13506 – FI23916p1 in Drosophila melanogaster

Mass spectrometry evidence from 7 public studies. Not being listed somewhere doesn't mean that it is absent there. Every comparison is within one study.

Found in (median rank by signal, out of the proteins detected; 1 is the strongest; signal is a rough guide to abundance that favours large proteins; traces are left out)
- head  rank 1600 of 5300 (3 studies, 1500 to 1800)
- midgut  rank 1300 of 2400 (1 study)
- testis  rank 2300 of 5700 (1 study)
- prepupa  rank 2600 of 6900 (1 study)
- larva  rank 2500 of 5100 (2 studies, 2400 to 2600)

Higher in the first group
- fat body of third instar Drosophila melanogaster larvae | POLγ exonuclease-deficient mtDNA mutator vs tamas wild-type control | 7.3× (n=4)
- whole third instar Drosophila melanogaster larvae | POLγ exonuclease-deficient mtDNA mutator vs tamas wild-type control | 1.5× (n=4)